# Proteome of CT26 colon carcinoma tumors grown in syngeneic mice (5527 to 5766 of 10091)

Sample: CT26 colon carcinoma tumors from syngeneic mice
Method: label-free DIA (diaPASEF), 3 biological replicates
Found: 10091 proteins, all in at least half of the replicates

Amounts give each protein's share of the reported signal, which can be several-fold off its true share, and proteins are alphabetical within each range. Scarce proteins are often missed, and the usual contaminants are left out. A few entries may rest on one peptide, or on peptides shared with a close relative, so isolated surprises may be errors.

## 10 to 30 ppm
Mth938 domain-containing protein (Aamdc) [Q8R0P4]
Phospholipid-transporting ATPase ABCA1 (Abca1) [P41233]
Acyl-CoA dehydrogenase family member 11 (Acad11) [Q80XL6]
Actin-related protein 6 (Actr6) [Q9D864]
tRNA-specific adenosine deaminase 2 (Adat2) [Q6P6J0]
Adenylosuccinate synthetase isozyme 1 (Adss1) [P28650]
Type-1 angiotensin II receptor-associated protein (Agtrap) [Q9WVK0]
Interferon-inducible protein AIM2 (Aim2) [Q91VJ1]
A-kinase anchor protein 13 (Akap13) [E9Q394]
Angiomotin (Amot) [Q8VHG2]
Serine/threonine-protein phosphatase 6 regulatory ankyrin repeat subunit A (Ankrd28) [Q505D1]
Serine/threonine-protein phosphatase 6 regulatory ankyrin repeat subunit B (Ankrd44) [B2RXR6]
Amyloid beta precursor protein binding family B member 2 (Apbb2) [Q9DBR4]
Rho GTPase-activating protein 22 (Arhgap22) [Q8BL80]
Rho GTPase-activating protein 25 (Arhgap25) [Q8BYW1]
E3 ubiquitin-protein ligase ARIH2 (Arih2) [Q9Z1K6]
ADP-ribosylation factor-like protein 5A (Arl5a) [Q80ZU0]
Actin-related protein 2/3 complex subunit 1A (Arpc1a) [Q9R0Q6]
Beta-arrestin-1 (Arrb1) [Q8BWG8]
V-type proton ATPase 16 kDa proteolipid subunit c (Atp6v0c) [P63082]
Advillin (Avil) [O88398]
Late secretory pathway protein AVL9 homolog (Avl9) [Q80U56]
BPTF-associated chromatin complex component 1 (Bacc1) [Q9DCT6]
Bublin coiled-coil protein (Bbln) [P58686]
Baculoviral IAP repeat-containing protein 5 (Birc5) [O70201]
Biogenesis of lysosome-related organelles complex 1 subunit 3 (Bloc1s3) [Q5U5M8]
Polycomb complex protein BMI-1 (Bmi1) [P25916]
Serine/threonine-protein kinase B-raf (Braf) [P28028]
Bromodomain-containing protein 1 (Brd1) [G5E8P1]
Bromodomain-containing protein 7 (Brd7) [O88665]
C3a anaphylatoxin chemotactic receptor (C3ar1) [O09047]
Complement component C8 beta chain (C8b) [Q8BH35]
Complement component C8 gamma chain (C8g) [Q8VCG4]
Carbonic anhydrase 6 (Ca6) [P18761]
Voltage-dependent calcium channel subunit alpha-2/delta-1 (Cacna2d1) [O08532]
E3 ubiquitin-protein ligase Hakai (Cbll1) [Q9JIY2]
Carbonyl reductase [NADPH] 1 (Cbr1) [P48758]
Coiled-coil domain-containing protein 50 (Ccdc50) [Q810U5]
Centrosomal protein CCDC61 (Ccdc61) [Q3UJV1]
Coiled-coil domain-containing protein 90B, mitochondrial (Ccdc90b) [Q8C3X2]
Cerebral cavernous malformations protein 2 homolog (Ccm2) [Q8K2Y9]
Cyclin-Y (Ccny) [Q8BGU5]
Cyclin-dependent kinase 17 (Cdk17) [Q8K0D0]
Cerebellar degeneration-related protein 2-like (Cdr2l) [A2A6T1]
Chromodomain Y-like protein 2 (Cdyl2) [Q9D5D8]
Carboxylesterase 1F (Ces1f) [Q91WU0]
Cilia- and flagella-associated protein 418 (Cfap418) [Q3UJP5]
Chromodomain-helicase-DNA-binding protein 1 (Chd1) [P40201]
Chromodomain-helicase-DNA-binding protein 1-like (Chd1l) [Q9CXF7]
Serine/threonine-protein kinase Chk1 (Chek1) [O35280]
C-type lectin domain family 4 member A (Clec4a) [Q9QZ15]
Cordon-bleu protein-like 1 (Cobll1) [Q3UMF0]
Collectin-12 (Colec12) [Q8K4Q8]
COMM domain-containing protein 6 (Commd6) [Q3V4B5]
Inactive carboxypeptidase-like protein X2 (Cpxm2) [Q9D2L5]
Cysteine-rich protein 1 (Crip1) [P63254]
Transmembrane reductase CYB561D2 (Cyb561d2) [Q9WUE3]
Death-associated protein kinase 3 (Dapk3) [O54784]
Dysbindin domain-containing protein 2 (Dbndd2) [Q9CRD4]
Deoxyhypusine synthase (Dhps) [Q3TXU5]
Dynein axonemal heavy chain 12 (Dnah12) [Q3V0Q1]
DnaJ homolog subfamily C member 14 (Dnajc14) [Q921R4]
Docking protein 3 (Dok3) [Q9QZK7]
Kinetochore-associated protein DSN1 homolog (Dsn1) [Q9CYC5]
Probable E3 ubiquitin-protein ligase DTX2 (Dtx2) [Q8R3P2]
Dual specificity protein phosphatase 22 (Dusp22) [Q99N11]
Decapping and exoribonuclease protein (Dxo) [O70348]
Dual specificity tyrosine-phosphorylation-regulated kinase 1A (Dyrk1a) [Q61214]
EEF1AKMT4-ECE2 readthrough transcript protein (Eef1akmt4-Ece2) [P0DPD9]
ETS domain-containing protein Elk-3 (Elk3) [P41971]
Ephrin type-B receptor 3 (Ephb3) [P54754]
Epsin-1 (Epn1) [Q80VP1]
Eosinophil peroxidase (Epx) [P49290]
Exocyst complex component 6 (Exoc6) [Q8R313]
Coagulation factor X (F10) [O88947]
Protein FAM136A (Fam136a) [Q9CR98]
Fanconi anemia group I protein homolog (Fanci) [Q8K368]
Filamin-binding LIM protein 1 (Fblim1) [Q71FD7]
Tyrosine-protein kinase Fgr (Fgr) [P14234]
Acidic fibroblast growth factor intracellular-binding protein (Fibp) [Q9JI19]
Flt3-interacting zinc finger protein 1 (Fiz1) [Q9WTJ4]
Lysosomal alpha-glucosidase (Gaa) [P70699]
Galactocerebrosidase (Galc) [P54818]
GRIP and coiled-coil domain-containing protein 2 (Gcc2) [Q8CHG3]
Vitamin K-dependent gamma-carboxylase (Ggcx) [Q9QYC7]
Geranylgeranyl pyrophosphate synthase (Ggps1) [Q9WTN0]
Glutathione hydrolase 1 proenzyme (Ggt1) [Q60928]
N-acetylglucosamine-1-phosphotransferase subunits alpha/beta (Gnptab) [Q69ZN6]
GPALPP motifs-containing protein 1 (Gpalpp1) [Q69ZC8]
GrpE protein homolog 2, mitochondrial (Grpel2) [O88396]
HAUS augmin-like complex subunit 1 (Haus1) [Q8BHX1]
Hemoglobin subunit beta-H1 (Hbb-bh1) [P04444]
Polyamine deacetylase HDAC10 (Hdac10) [Q6P3E7]
Pro-interleukin-16 (Il16) [O54824]
Interleukin-17 receptor E (Il17re) [Q8BH06]
Importin-8 (Ipo8) [Q7TMY7]
Ras GTPase-activating-like protein IQGAP2 (Iqgap2) [Q3UQ44]
Immunity-related GTPase family Q protein (Irgq) [Q8VIM9]
Junction-mediating and -regulatory protein (Jmy) [Q9QXM1]
Histone acetyltransferase KAT6B (Kat6b) [Q8BRB7]
Keratinocyte-associated transmembrane protein 2 (Kct2) [Q8K201]
Lysine-specific demethylase 4A (Kdm4a) [Q8BW72]
Dyslexia-associated protein KIAA0319-like protein (Kiaa0319l) [Q8K135]
DNA/RNA-binding protein KIN17 (Kin) [Q8K339]
KxDL motif-containing protein 1 (Kxd1) [Q80XH1]
Laminin subunit alpha-3 (Lama3) [Q61789]
Laminin subunit beta-3 (Lamb3) [Q61087]
Leptin receptor overlapping transcript-like 1 (Leprotl1) [Q9CQ74]
Galectin-related protein (Lgalsl) [Q8VED9]
Lipopolysaccharide-induced tumor necrosis factor-alpha factor homolog (Litaf) [Q9JLJ0]
Leupaxin (Lpxn) [Q99N69]
Leucine-rich repeat-containing protein 20 (Lrrc20) [Q8CI70]
Leucine-rich repeat-containing protein 41 (Lrrc41) [Q8K1C9]
Volume-regulated anion channel subunit LRRC8B (Lrrc8b) [Q5DU41]
Leucine zipper protein 1 (Luzp1) [Q8R4U7]
Lymphocyte antigen 6A-2/6E-1 (Ly6a) [P05533]
Mast cell-expressed membrane protein 1 (Mcemp1) [Q9D8U6]
Mast cell protease 1 (Mcpt1) [P11034]
Mediator of RNA polymerase II transcription subunit 22 (Med22) [Q62276]
Major facilitator superfamily domain-containing protein 8 (Mfsd8) [Q8BH31]
[F-actin]-monooxygenase MICAL2 (Mical2) [Q8BML1]
MICAL-like protein 2 (Micall2) [Q3TN34]
Mesoderm induction early response protein 1 (Mier1) [Q5UAK0]
Mitoguardin 2 (Miga2) [Q8BK03]
Target of rapamycin complex subunit LST8 (Mlst8) [Q9DCJ1]
Multimerin-2 (Mmrn2) [A6H6E2]
Molybdenum cofactor biosynthesis protein 1 (Mocs1) [Q5RKZ7]
Vacuolar fusion protein MON1 homolog B (Mon1b) [Q8BMQ8]
Mannose-6-phosphate isomerase (Mpi) [Q924M7]
Melanoregulin (Mreg) [Q6NVG5]
Methionine-R-sulfoxide reductase B3, mitochondrial (Msrb3) [Q8BU85]
Myosin-4 (Myh4) [Q5SX39]
Unconventional myosin-XIX (Myo19) [Q5SV80]
Neogenin (Neo1) [P97798]
Nucleolus and neural progenitor protein (Nepro) [Q8R2U2]
Endoplasmic reticulum membrane sensor NFE2L1 (Nfe2l1) [Q61985]
NHL repeat-containing protein 3 (Nhlrc3) [Q8CCH2]
Ninjurin-1 (Ninj1) [O70131]
NF-kappa-B-repressing factor (Nkrf) [Q8BY02]
Nucleolar MIF4G domain-containing protein 1 (Nom1) [Q3UFM5]
Ribosome biogenesis protein NOP53 (Nop53) [Q8BK35]
COUP transcription factor 2 (Nr2f2) [P43135]
Non-structural maintenance of chromosomes element 1 homolog (Nsmce1) [Q9D720]
Kinetochore protein Nuf2 (Nuf2) [Q99P69]
Metalloendopeptidase OMA1, mitochondrial (Oma1) [Q9D8H7]
Protein orai-2 (Orai2) [Q8BH10]
Ubiquitin thioesterase OTUB2 (Otub2) [Q9CQX0]
Ig kappa chain V-IV region S107B (P01680)
Ig heavy chain V region 5-84 (P18525)
Putative P2Y purinoceptor 10 (P2ry10) [Q8BFU7]
Bifunctional 3'-phosphoadenosine 5'-phosphosulfate synthase 2 (Papss2) [O88428]
Protein mono-ADP-ribosyltransferase PARP10 (Parp10) [Q8CIE4]
Protocadherin beta-14 (Pcdhb14) [Q6PB90]
Protein-L-isoaspartate O-methyltransferase domain-containing protein 1 (Pcmtd1) [P59913]
Programmed cell death protein 2-like (Pdcd2l) [Q8C5N5]
Programmed cell death protein 4 (Pdcd4) [Q61823]
Phosducin-like protein (Pdcl) [Q9DBX2]
Myomegalin (Pde4dip) [Q80YT7]
Peroxisomal membrane protein PEX13 (Pex13) [Q9D0K1]
Phosphatase and actin regulator 4 (Phactr4) [Q501J7]
Phosphomevalonate kinase (Pmvk) [Q9D1G2]
DNA polymerase delta subunit 3 (Pold3) [Q9EQ28]
Proteasome maturation protein (Pomp) [Q9CQT5]
Protein phosphatase 1F (Ppm1f) [Q8CGA0]
Serine/threonine-protein kinase D2 (Prkd2) [Q8BZ03]
Prostaglandin reductase 1 (Ptgr1) [Q91YR9]
Tyrosine-protein phosphatase non-receptor type 13 (Ptpn13) [Q64512]
Parvalbumin alpha (Pvalb) [P32848]
Protein C3orf33 homolog (Q8BN57)
Sperm motility kinase X (Q8C0X8)
Ras-related protein Rab-28 (Rab28) [Q99KL7]
Rab9 effector protein with kelch motifs (Rabepk) [Q8VCH5]
Retinoic acid-induced protein 1 (Rai1) [Q61818]
Ras-interacting protein 1 (Rasip1) [Q3U0S6]
Ras association domain-containing protein 1 (Rassf1) [Q99MK9]
E3 ubiquitin-protein ligase RBBP6 (Rbbp6) [P97868]
Putative ribosome-binding factor A, mitochondrial (Rbfa) [Q6P3B9]
RNA-binding protein 45 (Rbm45) [Q8BHN5]
REST corepressor 3 (Rcor3) [Q6PGA0]
Receptor expression-enhancing protein 3 (Reep3) [Q99KK1]
All-trans-retinol 13,14-reductase (Retsat) [Q64FW2]
RNA polymerase II-associated protein 1 (Rpap1) [Q80TE0]
Ribose-5-phosphate isomerase (Rpia) [P47968]
Active regulator of SIRT1 (Rps19bp1) [Q8C6B9]
Ribosomal RNA-processing protein 7 homolog A (Rrp7a) [Q9D1C9]
Runt-related transcription factor 1 (Runx1) [Q03347]
Sterile alpha motif domain-containing protein 1 (Samd1) [D3YXK1]
Scavenger receptor class A member 5 (Scara5) [Q8K299]
Sodium channel and clathrin linker 1 (Sclt1) [G5E861]
Selenoprotein K (Selenok) [Q9JLJ1]
Protein adenylyltransferase SelO, mitochondrial (Selenoo) [Q9DBC0]
Sentrin-specific protease 1 (Senp1) [P59110]
Leucine-rich repeat protein SHOC-2 (Shoc2) [O88520]
Monocarboxylate transporter 13 (Slc16a13) [Q8CE94]
Equilibrative nucleoside transporter 3 (Slc29a3) [Q99P65]
Small integral membrane protein 20 (Smim20) [D3Z7Q2]
Survival of motor neuron-related-splicing factor 30 (Smndc1) [Q8BGT7]
Sorting nexin-30 (Snx30) [Q8CE50]
CMP-N-acetylneuraminate-beta-galactosamide-alpha-2,3-sialyltransferase 2 (St3gal2) [Q11204]
Type 2 lactosamine alpha-2,3-sialyltransferase (St3gal6) [Q8VIB3]
StAR-related lipid transfer protein 3 (Stard3) [Q61542]
Syntaxin-binding protein 5 (Stxbp5) [Q8K400]
Testis-expressed protein 101 (Tex101) [Q9JMI7]
Testis-expressed protein 30 (Tex30) [Q3TUU5]
Transforming growth factor beta-1-induced transcript 1 protein (Tgfb1i1) [Q62219]
Protein THEMIS2 (Themis2) [Q91YX0]
Transmembrane protein 128 (Tmem128) [Q9CZB9]
Transmembrane protein 263 (Tmem263) [Q9DAM7]
Transmembrane protein 50A (Tmem50a) [Q9CXL1]
Transmembrane protein 69 (Tmem69) [Q3KQJ0]
Transmembrane protein 88 (Tmem88) [Q9D0N8]
Protein O-mannosyl-transferase TMTC4 (Tmtc4) [Q8BG19]
Protein-tyrosine sulfotransferase 1 (Tpst1) [O70281]
Trem-like transcript 1 protein (Treml1) [Q8K558]
Pseudouridylate synthase TRUB1 (Trub1) [Q8C0D0]
Tetraspanin-11 (Tspan11) [Q9D1D1]
Tetratricopeptide repeat protein 7A (Ttc7a) [Q8BGB2]
Thioredoxin reductase 3 (Txnrd3) [Q99MD6]
NEDD8-conjugating enzyme UBE2F (Ube2f) [Q9CY34]
Ubiquitin-conjugating enzyme E2 G1 (Ube2g1) [P62254]
Ubiquitin-conjugating enzyme E2 S (Ube2s) [Q921J4]
Ubiquitin carboxyl-terminal hydrolase 25 (Usp25) [P57080]
Vacuolar protein sorting-associated protein 33B (Vps33b) [P59016]
V-type immunoglobulin domain-containing suppressor of T-cell activation (Vsir) [Q9D659]
von Willebrand factor A domain-containing protein 1 (Vwa1) [Q8R2Z5]
WD repeat domain phosphoinositide-interacting protein 4 (Wdr45) [Q91VM3]
WD repeat-containing protein 81 (Wdr81) [Q5ND34]
NEDD4-like E3 ubiquitin-protein ligase WWP2 (Wwp2) [Q9DBH0]
DNA repair protein XRCC4 (Xrcc4) [Q924T3]
Zinc finger and BTB domain-containing protein 20 (Zbtb20) [Q8K0L9]
Zinc finger MYM-type protein 2 (Zmym2) [Q9CU65]
Zinc finger MYM-type protein 4 (Zmym4) [A2A791]
Zinc finger protein 414 (Znf414) [Q9DCK4]
Zinc finger protein 462 (Znf462) [B1AWL2]

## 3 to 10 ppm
Mast cell carboxypeptidase A (Cpa3) [P15089]
Cytohesin-2 (Cyth2) [P63034]
Gamma-enolase (Eno2) [P17183]
GTP-binding protein 8 (Gtpbp8) [Q9CY28]
Mediator of RNA polymerase II transcription subunit 4 (Med4) [Q9CQA5]
Inactive phospholipase C-like protein 2 (Plcl2) [Q8K394]